# PFN2 – Profilin, Equus caballus

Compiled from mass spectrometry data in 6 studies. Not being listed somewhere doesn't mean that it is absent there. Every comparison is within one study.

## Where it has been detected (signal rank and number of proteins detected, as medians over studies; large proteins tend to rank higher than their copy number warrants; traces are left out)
left ventricle	rank 730 of 3600 (2 studies, 700 to 760)
left atrium	rank 820 of 3100 (3 studies, 740 to 1100)
right ventricle	rank 1100 of 4600 (1 study)
superficial digital flexor tendon	rank 1200 of 4600 (1 study)
right atrium	rank 1100 of 3900 (2 studies, 890 to 1300)
deep digital flexor tendon	rank 1200 of 3900 (1 study)
common digital extensor tendon	rank 1200 of 3800 (1 study)
endometrium	rank 1100 of 2000 (1 study)
articular cartilage	rank 1500 of 3000 (1 study)